**Fjoh_1260, TonB-dependent receptor, Flavobacterium johnsoniae [A5FKG9]**

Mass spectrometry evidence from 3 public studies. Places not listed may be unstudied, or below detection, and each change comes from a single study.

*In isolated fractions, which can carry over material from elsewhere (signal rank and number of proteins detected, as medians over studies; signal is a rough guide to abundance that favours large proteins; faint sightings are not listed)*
* cultured cells, outer membrane; #4 of 1800 (1 study)
* cultured cells, membranes; #39 of 1700 (2 studies, 26 to 52)
* cultured cells, soluble fraction; #220 of 2400 (1 study)
* cultured cells, culture medium; #180 of 1200 (1 study)

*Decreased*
* membranes of Flavobacterium johnsoniae UW101 bamA depletion strain grown in CYE medium; BamA depletion (aTC removed 6 h) vs BamA induced (with aTC): 2.6x (n=3)